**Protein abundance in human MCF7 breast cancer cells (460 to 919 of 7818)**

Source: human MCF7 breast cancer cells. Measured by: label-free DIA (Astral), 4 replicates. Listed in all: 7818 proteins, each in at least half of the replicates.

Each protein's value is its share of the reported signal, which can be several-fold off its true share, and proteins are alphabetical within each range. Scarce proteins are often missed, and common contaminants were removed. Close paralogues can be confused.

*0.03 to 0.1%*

| gene | protein name |
| --- | --- |
| AARS1 | Alanine--tRNA ligase, cytoplasmic |
| ABCD3 | ATP-binding cassette sub-family D member 3 |
| ACTR2 | Actin-related protein 2 |
| ACTR3 | Actin-related protein 3 |
| AIFM1 | Apoptosis-inducing factor 1, mitochondrial |
| ANXA7 | Annexin A7 |
| APEX1 | DNA repair nuclease/redox regulator APEX1 |
| APMAP | Adipocyte plasma membrane-associated protein |
| ARCN1 | Coatomer subunit delta |
| ARMT1 | Damage-control phosphatase ARMT1 |
| ARPC2 | Actin-related protein 2/3 complex subunit 2 |
| ARPC5 | Actin-related protein 2/3 complex subunit 5 |
| ATP5MG | ATP synthase F(0) complex subunit g, mitochondrial |
| ATP5PB | ATP synthase peripheral stalk subunit b, mitochondrial |
| ATP5PO | ATP synthase peripheral stalk subunit OSCP, mitochondrial |
| BTF3 | Transcription factor BTF3 |
| BZW2 | eIF5-mimic protein 1 |
| CBX5 | Chromobox protein homolog 5 |
| CD9 | CD9 antigen |
| CDC42 | Cell division control protein 42 homolog |
| CHCHD3 | MICOS complex subunit MIC19 |
| CKMT1A | Creatine kinase U-type, mitochondrial |
| CLIC4 | Chloride intracellular channel protein 4 |
| CNDP2 | Cytosolic non-specific dipeptidase |
| COPB1 | Coatomer subunit beta |
| CYC1 | Cytochrome c1, heme protein, mitochondrial |
| DARS1 | Aspartate--tRNA ligase, cytoplasmic |
| DDOST | Dolichyl-diphosphooligosaccharide--protein glycosyltransferase 48 kDa subunit |
| DDT/DDTL | D-dopachrome decarboxylase |
| DDX3X/DDX3Y | ATP-dependent RNA helicase DDX3X |
| DHCR7 | 7-dehydrocholesterol reductase |
| DUT | Deoxyuridine 5'-triphosphate nucleotidohydrolase, mitochondrial |
| EIF2S2 | Eukaryotic translation initiation factor 2 subunit 2 |
| EIF3B | Eukaryotic translation initiation factor 3 subunit B |
| EIF3D | Eukaryotic translation initiation factor 3 subunit D |
| EIF4G1 | Eukaryotic translation initiation factor 4 gamma 1 |
| EIF4H | Eukaryotic translation initiation factor 4H |
| EPRS1 | Bifunctional glutamate/proline--tRNA ligase |
| ESD | S-formylglutathione hydrolase |
| ETF1 | Eukaryotic peptide chain release factor subunit 1 |
| FAM50A | Protein FAM50A |
| FEN1 | Flap endonuclease 1 |
| FH | Fumarate hydratase, mitochondrial |
| GCN1 | Stalled ribosome sensor GCN1 |
| GLUD1 | Glutamate dehydrogenase 1, mitochondrial |
| GNAS | Guanine nucleotide-binding protein G(s) subunit alpha isoforms XLas |
| GNB2 | Guanine nucleotide-binding protein G(I)/G(S)/G(T) subunit beta-2 |
| GRB2 | Growth factor receptor-bound protein 2 |
| HADHB | Trifunctional enzyme subunit beta, mitochondrial |
| HARS1 | Histidine--tRNA ligase, cytoplasmic |
| HNRNPDL | Heterogeneous nuclear ribonucleoprotein D-like |
| HPRT1 | Hypoxanthine-guanine phosphoribosyltransferase |
| HSPH1 | Heat shock protein 105 kDa |
| IGFBP2 | Insulin-like growth factor-binding protein 2 |
| IMMT | MICOS complex subunit MIC60 |
| ISG15 | Ubiquitin-like protein ISG15 |
| JPT1 | Jupiter microtubule associated homolog 1 |
| LRPPRC | Leucine-rich PPR motif-containing protein, mitochondrial |
| LXN | Latexin |
| MAT2A | S-adenosylmethionine synthase isoform type-2 |
| MRPL39 | Large ribosomal subunit protein mL39 |
| MTCH2 | Mitochondrial carrier homolog 2 |
| MYL12B/MYL12A | Myosin regulatory light chain 12B |
| MYOF | Myoferlin |
| NPEPPS | Puromycin-sensitive aminopeptidase |
| NT5C2 | Cytosolic purine 5'-nucleotidase |
| OLA1 | Obg-like ATPase 1 |
| OTUB1 | Ubiquitin thioesterase OTUB1 |
| PDAP1 | 28 kDa heat- and acid-stable phosphoprotein |
| PDCD6 | Programmed cell death protein 6 |
| PFKL | ATP-dependent 6-phosphofructokinase, liver type |
| PFN2 | Profilin-2 |
| PGAM5 | Serine/threonine-protein phosphatase PGAM5, mitochondrial |
| PLIN3 | Perilipin-3 |
| PPA2 | Inorganic pyrophosphatase 2, mitochondrial |
| PPIAL4G/PPIAL4H/PPIAL4A/… | Peptidyl-prolyl cis-trans isomerase A-like 4G |
| PPP1CA | Serine/threonine-protein phosphatase PP1-alpha catalytic subunit |
| PPP2CA/PPP2CB | Serine/threonine-protein phosphatase 2A catalytic subunit alpha isoform |
| PRKDC | DNA-dependent protein kinase catalytic subunit |
| PRMT1 | Protein arginine N-methyltransferase 1 |
| PRPF19 | Pre-mRNA-processing factor 19 |
| PSMA4 | Proteasome subunit alpha type-4 |
| PSMC2 | 26S proteasome regulatory subunit 7 |
| PSMC3 | 26S proteasome regulatory subunit 6A |
| PSMC4 | 26S proteasome regulatory subunit 6B |
| PSMC5 | 26S proteasome regulatory subunit 8 |
| PSMD1 | 26S proteasome non-ATPase regulatory subunit 1 |
| PSMD11 | 26S proteasome non-ATPase regulatory subunit 11 |
| PSMD6 | 26S proteasome non-ATPase regulatory subunit 6 |
| RAB21 | Ras-related protein Rab-21 |
| RABL3 | Rab-like protein 3 |
| RBM14 | RNA-binding protein 14 |
| RBM4B/RBM4 | RNA-binding protein 4B |
| RBM8A | RNA-binding protein 8A |
| RCC1 | Regulator of chromosome condensation |
| RIDA | 2-iminobutanoate/2-iminopropanoate deaminase |
| RPL37 | Large ribosomal subunit protein eL37 |
| RSL1D1 | Ribosomal L1 domain-containing protein 1 |
| RUVBL1 | RuvB-like 1 |
| SCAMP2 | Secretory carrier-associated membrane protein 2 |
| SEC13 | Protein SEC13 homolog |
| SEC22B | Vesicle-trafficking protein SEC22b |
| SEPTIN2 | Septin-2 |
| SEPTIN7 | Septin-7 |
| SEPTIN9 | Septin-9 |
| SF3B1 | Splicing factor 3B subunit 1 |
| SFXN1 | Sideroflexin-1 |
| SH3BGRL | Adapter SH3BGRL |
| SLC25A6 | ADP/ATP translocase 3 |
| SLIRP | SRA stem-loop-interacting RNA-binding protein, mitochondrial |
| SNRPA | U1 small nuclear ribonucleoprotein A |
| SRP9 | Signal recognition particle 9 kDa protein |
| SSBP1 | Single-stranded DNA-binding protein, mitochondrial |
| ST13P4/ST13P5/ST13 | Putative protein FAM10A4 |
| STIP1 | Stress-induced-phosphoprotein 1 |
| STMN2 | Stathmin-2 |
| SUPT16H | FACT complex subunit SPT16 |
| SYNGR2 | Synaptogyrin-2 |
| TBCA | Tubulin-specific chaperone A |
| TECR | Very-long-chain enoyl-CoA reductase |
| TFG | Protein TFG |
| THEM6 | Protein THEM6 |
| TICAM2/TMED7 | TIR domain-containing adapter molecule 2 |
| TM7SF2 | Delta(14)-sterol reductase TM7SF2 |
| TMSB10 | Thymosin beta-10 |
| TOP1 | DNA topoisomerase 1 |
| U2AF1 | Splicing factor U2AF 35 kDa subunit |
| U2AF2 | Splicing factor U2AF 65 kDa subunit |
| UBE2D3/UBE2D2 | Ubiquitin-conjugating enzyme E2 D3 |
| UBE2L3/UBE2L5 | Ubiquitin-conjugating enzyme E2 L3 |
| VAPA | Vesicle-associated membrane protein-associated protein A |
| WDR11 | WD repeat-containing protein 11 |
| YBX1 | Y-box-binding protein 1 |
| YWHAH | 14-3-3 protein eta |

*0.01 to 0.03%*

| gene | protein name |
| --- | --- |
| ABCE1 | ATP-binding cassette sub-family E member 1 |
| ABHD11 | sn-1-specific diacylglycerol lipase ABHD11 |
| ACAA2 | 3-ketoacyl-CoA thiolase, mitochondrial |
| ACAT2 | Acetyl-CoA acetyltransferase, cytosolic |
| ACOT7 | Cytosolic acyl coenzyme A thioester hydrolase |
| ADH5 | Alcohol dehydrogenase class-3 |
| ADK | Adenosine kinase |
| AHCYL1/AHCYL2 | S-adenosylhomocysteine hydrolase-like protein 1 |
| AIMP2 | Aminoacyl tRNA synthase complex-interacting multifunctional protein 2 |
| AKR1A1 | Aldo-keto reductase family 1 member A1 |
| ALDH18A1 | Delta-1-pyrroline-5-carboxylate synthase |
| ALDH6A1 | Methylmalonate-semialdehyde/malonate-semialdehyde dehydrogenase [acylating], mitochondrial |
| ANXA4 | Annexin A4 |
| AP1B1/AP2B1 | AP-1 complex subunit beta-1 |
| AP1G1 | AP-1 complex subunit gamma-1 |
| AP2M1 | AP-2 complex subunit mu |
| API5 | Apoptosis inhibitor 5 |
| ARF6 | ADP-ribosylation factor 6 |
| ARFGAP1 | ADP-ribosylation factor GTPase-activating protein 1 |
| ARHGAP1 | Rho GTPase-activating protein 1 |
| ARL1 | ADP-ribosylation factor-like protein 1 |
| ARL3 | ADP-ribosylation factor-like protein 3 |
| ARL6IP1 | ADP-ribosylation factor-like protein 6-interacting protein 1 |
| ARL8B/ARL8A | ADP-ribosylation factor-like protein 8B |
| ARPC3 | Actin-related protein 2/3 complex subunit 3 |
| ARPC5L | Actin-related protein 2/3 complex subunit 5-like protein |
| ATOX1 | Copper transport protein ATOX1 |
| ATP1A1 | Sodium/potassium-transporting ATPase subunit alpha-1 |
| ATP2A2 | Sarcoplasmic/endoplasmic reticulum calcium ATPase 2 |
| ATP5F1E/ATP5F1EP2 | ATP synthase F(1) complex subunit epsilon, mitochondrial |
| ATP5MF | ATP synthase F(0) complex subunit f, mitochondrial |
| ATP5PD | ATP synthase peripheral stalk subunit d, mitochondrial |
| BAG3 | BAG family molecular chaperone regulator 3 |
| BAG6 | Large proline-rich protein BAG6 |
| BANF1 | Barrier-to-autointegration factor |
| BCL2L2/PABPN1 | Bcl-2-like protein 2 |
| BOLA2 | BolA-like protein 2 |
| BPNT1 | 3'(2'),5'-bisphosphate nucleotidase 1 |
| BTF3L4 | Transcription factor BTF3 homolog 4 |
| BUB3 | Mitotic checkpoint protein BUB3 |
| CALU | Calumenin |
| CAPG | Macrophage-capping protein |
| CAPNS1 | Calpain small subunit 1 |
| CAPRIN1 | Caprin-1 |
| CAPZA2 | F-actin-capping protein subunit alpha-2 |
| CARHSP1 | Calcium-regulated heat-stable protein 1 |
| CBS | Cystathionine beta-synthase |
| CBX1 | Chromobox protein homolog 1 |
| CCDC124 | Coiled-coil domain-containing protein 124 |
| CCDC47 | PAT complex subunit CCDC47 |
| CCNB1 | G2/mitotic-specific cyclin-B1 |
| CD63 | CD63 antigen |
| CDK1 | Cyclin-dependent kinase 1 |
| CDV3 | Protein CDV3 homolog |
| CERS2 | Ceramide synthase 2 |
| CHD4 | Chromodomain-helicase-DNA-binding protein 4 |
| CHLSN | Protein cholesin |
| CHMP1A | Charged multivesicular body protein 1a |
| CHMP1B | Charged multivesicular body protein 1b |
| CHMP4B | Charged multivesicular body protein 4b |
| CHMP5 | Charged multivesicular body protein 5 |
| CIRBP | Cold-inducible RNA-binding protein |
| CKAP4 | Cytoskeleton-associated protein 4 |
| CLDN3 | Claudin-3 |
| CLIC3 | Chloride intracellular channel protein 3 |
| CLTA | Clathrin light chain A |
| CNPY2 | Protein canopy homolog 2 |
| COG2 | Conserved oligomeric Golgi complex subunit 2 |
| COG6 | Conserved oligomeric Golgi complex subunit 6 |
| COPA | Coatomer subunit alpha |
| COPB2 | Coatomer subunit beta' |
| COPG1 | Coatomer subunit gamma-1 |
| CORO1C | Coronin-1C |
| COX5A | Cytochrome c oxidase subunit 5A, mitochondrial |
| CRIP2 | Cysteine-rich protein 2 |
| CSDE1 | Cold shock domain-containing protein E1 |
| CSNK1A1 | Casein kinase I isoform alpha |
| CTNNA1 | Catenin alpha-1 |
| CUL3 | Cullin-3 |
| CYB5A | Cytochrome b5 |
| CYCS | Cytochrome c |
| DBN1 | Drebrin |
| DCTN2 | Dynactin subunit 2 |
| DDB1 | DNA damage-binding protein 1 |
| DDX1 | ATP-dependent RNA helicase DDX1 |
| DDX17 | Probable ATP-dependent RNA helicase DDX17 |
| DDX27 | Probable ATP-dependent RNA helicase DDX27 |
| DDX39A | ATP-dependent RNA helicase DDX39A |
| DDX39B | Spliceosome RNA helicase DDX39B |
| DDX6 | Probable ATP-dependent RNA helicase DDX6 |
| DECR1 | 2,4-dienoyl-CoA reductase [(3E)-enoyl-CoA-producing], mitochondrial |
| DEK | Protein DEK |
| DKC1 | H/ACA ribonucleoprotein complex subunit DKC1 |
| DNAJA1 | DnaJ homolog subfamily A member 1 |
| DNAJC8 | DnaJ homolog subfamily C member 8 |
| DPP3 | Dipeptidyl peptidase 3 |
| DSP | Desmoplakin |
| DTYMK | Thymidylate kinase |
| DYNC1I2 | Cytoplasmic dynein 1 intermediate chain 2 |
| ECI1 | Enoyl-CoA delta isomerase 1, mitochondrial |
| EFTUD2 | 116 kDa U5 small nuclear ribonucleoprotein component |
| EIF1AY/EIF1AX | Eukaryotic translation initiation factor 1A, Y-chromosomal |
| EIF2S3/EIF2S3B | Eukaryotic translation initiation factor 2 subunit 3 |
| EIF3C/EIF3CL | Eukaryotic translation initiation factor 3 subunit C |
| EIF3E | Eukaryotic translation initiation factor 3 subunit E |
| EIF3F | Eukaryotic translation initiation factor 3 subunit F |
| EIF3J | Eukaryotic translation initiation factor 3 subunit J |
| EIF3L | Eukaryotic translation initiation factor 3 subunit L |
| EIF4E | Eukaryotic translation initiation factor 4E |
| EIF5 | Eukaryotic translation initiation factor 5 |
| EMD | Emerin |
| ENOPH1 | Enolase-phosphatase E1 |
| EPCAM | Epithelial cell adhesion molecule |
| EPHX1 | Epoxide hydrolase 1 |
| ERH | Enhancer of rudimentary homolog |
| ERO1A | ERO1-like protein alpha |
| ERP29 | Endoplasmic reticulum resident protein 29 |
| ESYT1 | Extended synaptotagmin-1 |
| EWSR1 | RNA-binding protein EWS |
| FAHD1 | Oxaloacetate tautomerase FAHD1, mitochondrial |
| FAM162A | Protein FAM162A |
| FARSB | Phenylalanine--tRNA ligase beta subunit |
| FTSJ3 | pre-rRNA 2'-O-ribose RNA methyltransferase FTSJ3 |
| G3BP2 | Ras GTPase-activating protein-binding protein 2 |
| GART | Trifunctional purine biosynthetic protein adenosine-3 |
| GCLC | Glutamate--cysteine ligase catalytic subunit |
| GDI1 | Rab GDP dissociation inhibitor alpha |
| GFUS | GDP-L-fucose synthase |
| GGCT | Gamma-glutamylcyclotransferase |
| GLOD4 | Glyoxalase domain-containing protein 4 |
| GLRX3 | Glutaredoxin-3 |
| GMPS | GMP synthase [glutamine-hydrolyzing] |
| GNAI3 | Guanine nucleotide-binding protein G(i) subunit alpha-3 |
| GNB1 | Guanine nucleotide-binding protein G(I)/G(S)/G(T) subunit beta-1 |
| GORASP2 | Golgi reassembly-stacking protein 2 |
| GOT1 | Aspartate aminotransferase, cytoplasmic |
| GRHPR | Glyoxylate reductase/hydroxypyruvate reductase |
| GSR | Glutathione reductase, mitochondrial |
| GSS | Glutathione synthetase |
| GTF2I | General transcription factor II-I |
| H1-4 | Histone H1.4 |
| HADH | Hydroxyacyl-coenzyme A dehydrogenase, mitochondrial |
| HDGF | Hepatoma-derived growth factor |
| HDLBP | Vigilin |
| HEBP1 | Heme-binding protein 1 |
| HNRNPH1 | Heterogeneous nuclear ribonucleoprotein H |
| HNRNPR | Heterogeneous nuclear ribonucleoprotein R |
| HNRNPUL2 | Heterogeneous nuclear ribonucleoprotein U-like protein 2 |
| HSD17B4 | Peroxisomal multifunctional enzyme type 2 |
| IARS1 | Isoleucine--tRNA ligase, cytoplasmic |
| IDH3A | Isocitrate dehydrogenase [NAD] subunit alpha, mitochondrial |
| IPO4 | Importin-4 |
| ISYNA1 | Inositol-3-phosphate synthase 1 |
| KATNAL2 | Katanin p60 ATPase-containing subunit A-like 2 |
| KHSRP | Far upstream element-binding protein 2 |
| KIF5B | Kinesin-1 heavy chain |
| KLC1 | Kinesin light chain 1 |
| KRT87P/KRT86/KRT83/… | Putative keratin-87 protein |
| LAMP1 | Lysosome-associated membrane glycoprotein 1 |
| LAP3 | Cytosol aminopeptidase |
| LGALS1 | Galectin-1 |
| LLGL2 | LLGL scribble cell polarity complex component 2 |
| LMAN2 | Vesicular integral-membrane protein VIP36 |
| LMNB2 | Lamin-B2 |
| LPCAT1 | Lysophosphatidylcholine acyltransferase 1 |
| LRPAP1 | Alpha-2-macroglobulin receptor-associated protein |
| LRRC47 | Leucine-rich repeat-containing protein 47 |
| LSM6 | U6 snRNA-associated Sm-like protein LSm6 |
| LTA4H | Leukotriene A-4 hydrolase |
| MARCKSL1 | MARCKS-related protein |
| MARS1 | Methionine--tRNA ligase, cytoplasmic |
| MATR3 | Matrin-3 |
| MCM2 | DNA replication licensing factor MCM2 |
| MCM3 | DNA replication licensing factor MCM3 |
| MCM5 | DNA replication licensing factor MCM5 |
| MCM6 | DNA replication licensing factor MCM6 |
| MCM7 | DNA replication licensing factor MCM7 |
| MCTS1/MCTS2 | Malignant T-cell-amplified sequence 1 |
| MESD | LRP chaperone MESD |
| MON2 | Protein MON2 homolog |
| MSH6 | DNA mismatch repair protein Msh6 |
| MTDH | Protein LYRIC |
| MVD | Diphosphomevalonate decarboxylase |
| MYDGF | Myeloid-derived growth factor |
| MYO1B | Unconventional myosin-Ib |
| MYO1C | Unconventional myosin-Ic |
| NAMPT | Nicotinamide phosphoribosyltransferase |
| NAP1L4 | Nucleosome assembly protein 1-like 4 |
| NARS1 | Asparagine--tRNA ligase, cytoplasmic |
| NCKAP1 | Nck-associated protein 1 |
| NDUFA4 | Cytochrome c oxidase subunit NDUFA4 |
| NIBAN2 | Protein Niban 2 |
| NMD3 | 60S ribosomal export protein NMD3 |
| NOP56 | Nucleolar protein 56 |
| NSF | Vesicle-fusing ATPase |
| NUDT21 | Cleavage and polyadenylation specificity factor subunit 5 |
| NUMA1 | Nuclear mitotic apparatus protein 1 |
| NUTF2 | Nuclear transport factor 2 |
| PAFAH1B3 | Platelet-activating factor acetylhydrolase IB subunit alpha1 |
| PAK2 | Serine/threonine-protein kinase PAK 2 |
| PAWR | PRKC apoptosis WT1 regulator protein |
| PCYOX1 | Prenylcysteine oxidase 1 |
| PDCD6IP | Programmed cell death 6-interacting protein |
| PDLIM1 | PDZ and LIM domain protein 1 |
| PGRMC1 | Membrane-associated progesterone receptor component 1 |
| PITPNB | Phosphatidylinositol transfer protein beta isoform |
| PLCG1 | 1-phosphatidylinositol 4,5-bisphosphate phosphodiesterase gamma-1 |
| PNN | Pinin |
| PNP | Purine nucleoside phosphorylase |
| PNPO | Pyridoxine-5'-phosphate oxidase |
| POLD1 | DNA polymerase delta catalytic subunit |
| POR | NADPH--cytochrome P450 reductase |
| PPIF | Peptidyl-prolyl cis-trans isomerase F, mitochondrial |
| PPP5C | Serine/threonine-protein phosphatase 5 |
| PRDX4 | Peroxiredoxin-4 |
| PREX1 | Phosphatidylinositol 3,4,5-trisphosphate-dependent Rac exchanger 1 protein |
| PRPF3 | U4/U6 small nuclear ribonucleoprotein Prp3 |
| PRPF8 | Pre-mRNA-processing-splicing factor 8 |
| PSMB4 | Proteasome subunit beta type-4 |
| PSMD13 | 26S proteasome non-ATPase regulatory subunit 13 |
| PSMD14 | 26S proteasome non-ATPase regulatory subunit 14 |
| PSMD4 | 26S proteasome non-ATPase regulatory subunit 4 |
| PSMD7 | 26S proteasome non-ATPase regulatory subunit 7 |
| PSMD8 | 26S proteasome non-ATPase regulatory subunit 8 |
| PSME3 | Proteasome activator complex subunit 3 |
| PSMF1 | Proteasome inhibitor PI31 subunit |
| PTBP2 | Polypyrimidine tract-binding protein 2 |
| PTPA | Serine/threonine-protein phosphatase 2A activator |
| PTPN1 | Tyrosine-protein phosphatase non-receptor type 1 |
| PUF60 | Poly(U)-binding-splicing factor PUF60 |
| PYGB | Glycogen phosphorylase, brain form |
| RAB2A | Ras-related protein Rab-2A |
| RAB33B | Ras-related protein Rab-33B |
| RAB3D | Ras-related protein Rab-3D |
| RAB5C | Ras-related protein Rab-5C |
| RAB8A | Ras-related protein Rab-8A |
| RARS1 | Arginine--tRNA ligase, cytoplasmic |
| RBM39 | RNA-binding protein 39 |
| RBMX/RBMXL1 | RNA-binding motif protein, X chromosome |
| RMDN1 | Regulator of microtubule dynamics protein 1 |
| RNPS1 | RNA-binding protein with serine-rich domain 1 |
| RPA1 | Replication protein A 70 kDa DNA-binding subunit |
| RPF2 | Ribosome production factor 2 homolog |
| RPL37A | Large ribosomal subunit protein eL43 |
| RPL38 | Large ribosomal subunit protein eL38 |
| RPS27L | Ribosomal protein eS27-like |
| RPS6KB1 | Ribosomal protein S6 kinase beta-1 |
| RTCB | RNA-splicing ligase RtcB homolog |
| RUVBL2 | RuvB-like 2 |
| S100A10 | Protein S100-A10 |
| SAE1 | SUMO-activating enzyme subunit 1 |
| SAR1A | Small COPII coat GTPase SAR1A |
| SARNP | SAP domain-containing ribonucleoprotein |
| SARS1 | Serine--tRNA ligase, cytoplasmic |
| SBDS | Ribosome maturation protein SBDS |
| SCD | Stearoyl-CoA desaturase |
| SDHA | Succinate dehydrogenase [ubiquinone] flavoprotein subunit, mitochondrial |
| SEC24C | Protein transport protein Sec24C |
| SEC63 | Translocation protein SEC63 homolog |
| SERF2 | Small EDRK-rich factor 2 |
| SF3B2 | Splicing factor 3B subunit 2 |
| SF3B3 | Splicing factor 3B subunit 3 |
| SF3B6 | Splicing factor 3B subunit 6 |
| SGPL1 | Sphingosine-1-phosphate lyase 1 |
| SKP1 | S-phase kinase-associated protein 1 |
| SLC1A5 | Neutral amino acid transporter B(0) |
| SLC25A11 | Mitochondrial 2-oxoglutarate/malate carrier protein |
| SMS | Spermine synthase |
| SNRNP200 | U5 small nuclear ribonucleoprotein 200 kDa helicase |
| SNRNP70 | U1 small nuclear ribonucleoprotein 70 kDa |
| SNRPA1 | U2 small nuclear ribonucleoprotein A' |
| SNRPB/SNRPN | Small nuclear ribonucleoprotein-associated proteins B and B' |
| SNRPB2 | U2 small nuclear ribonucleoprotein B'' |
| SORD | Sorbitol dehydrogenase |
| SPCS2 | Signal peptidase complex subunit 2 |
| SPCS3 | Signal peptidase complex subunit 3 |
| SPR | Sepiapterin reductase |
| SPTAN1 | Spectrin alpha chain, non-erythrocytic 1 |
| SRM | Spermidine synthase |
| SRP54 | Signal recognition particle subunit SRP54 |
| SRPRB | Signal recognition particle receptor subunit beta |
| SRRM2 | Serine/arginine repetitive matrix protein 2 |
| SRSF2 | Serine/arginine-rich splicing factor 2 |
| SRSF6 | Serine/arginine-rich splicing factor 6 |
| SSRP1 | FACT complex subunit SSRP1 |
| ST13P5/ST13 | Putative protein FAM10A5 |
| STOML2 | Stomatin-like protein 2, mitochondrial |
| STRAP | Serine-threonine kinase receptor-associated protein |
| STT3A | Dolichyl-diphosphooligosaccharide--protein glycosyltransferase subunit STT3A |
| STUB1 | E3 ubiquitin-protein ligase CHIP |
| SUCLG1 | Succinate--CoA ligase [ADP/GDP-forming] subunit alpha, mitochondrial |
| SURF4 | Surfeit locus protein 4 |
| TACO1 | Translational activator of cytochrome c oxidase 1 |
| TAF15 | TATA-binding protein-associated factor 2N |
| TARS1 | Threonine--tRNA ligase 1, cytoplasmic |
| TBCB | Tubulin-folding cofactor B |
| TBRG4 | FAST kinase domain-containing protein 4 |
| THRAP3 | Thyroid hormone receptor-associated protein 3 |
| TMED9 | Transmembrane emp24 domain-containing protein 9 |
| TOMM40 | Mitochondrial import receptor subunit TOM40 homolog |
| TPD52L1 | Tumor protein D53 |
| TPPP | Tubulin polymerization-promoting protein |
| TRIM25 | E3 ubiquitin/ISG15 ligase TRIM25 |
| TSFM | Elongation factor Ts, mitochondrial |
| TSN | Translin |
| TUBB4A/TUBB/TUBB4B/… | Tubulin beta-4A chain |
| TUBB8/TUBB8B/TUBB4A/… | Tubulin beta-8 chain |
| UBE2I | SUMO-conjugating enzyme UBC9 |
| UBE2M | NEDD8-conjugating enzyme Ubc12 |
| UBE2Z | Ubiquitin-conjugating enzyme E2 Z |
| UGP2 | UTP--glucose-1-phosphate uridylyltransferase |
| UQCRB | Cytochrome b-c1 complex subunit 7 |
| UQCRFS1/UQCRFS1P1 | Cytochrome b-c1 complex subunit Rieske, mitochondrial |
| USF3 | Basic helix-loop-helix domain-containing protein USF3 |
| USP7 | Ubiquitin carboxyl-terminal hydrolase 7 |
| VARS1 | Valine--tRNA ligase |
| VASP | Vasodilator-stimulated phosphoprotein |
| VDAC3 | Non-selective voltage-gated ion channel VDAC3 |
| VPS29 | Vacuolar protein sorting-associated protein 29 |
| VPS35 | Vacuolar protein sorting-associated protein 35 |
| VTA1 | Vacuolar protein sorting-associated protein VTA1 homolog |
| WARS1 | Tryptophan--tRNA ligase, cytoplasmic |
| WASHC4 | WASH complex subunit 4 |
| WWC3 | Protein WWC3 |
| XPO1 | Exportin-1 |
| YARS1 | Tyrosine--tRNA ligase, cytoplasmic |